# mRpS7 Small ribosomal subunit protein uS7m, Drosophila melanogaster

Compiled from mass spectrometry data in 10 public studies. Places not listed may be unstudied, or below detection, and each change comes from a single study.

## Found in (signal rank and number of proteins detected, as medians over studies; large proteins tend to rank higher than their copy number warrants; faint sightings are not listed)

* flight muscle; no. 680 of 2200 (1 study)
* embryo; no. 910 of 1600 (1 study)
* whole body; no. 2200 of 4900 (2 studies, 1600 to 2700)
* larva; no. 2600 of 5100 (2 studies, 1900 to 3300)
* prepupa; no. 3200 of 6900 (1 study)
* testis; no. 3000 of 5700 (1 study)

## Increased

* dissected guts of adult male Drosophila melanogaster; P. entomophila infection (6 h) vs uninfected: 1.5× (n=5)
* dissected guts of adult female Drosophila melanogaster; P. entomophila infection (16 h) vs uninfected: 1.8× (n=5)

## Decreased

* indirect flight muscles of adult Drosophila melanogaster; salm knockdown vs wild type: 2× (n=2)
* whole third instar Drosophila melanogaster larvae; POLγ exonuclease-deficient mtDNA mutator vs tamas wild-type control: 2.2× (n=4)

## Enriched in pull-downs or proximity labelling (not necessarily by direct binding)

* oligo-dT polyA+ RNA pull-downs from Drosophila S2 cells; UV crosslinked vs non-crosslinked: 7.1× (n=3)

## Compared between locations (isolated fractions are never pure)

* Drosophila melanogaster; jump muscle vs flight muscle: 4.2× lower (n=2)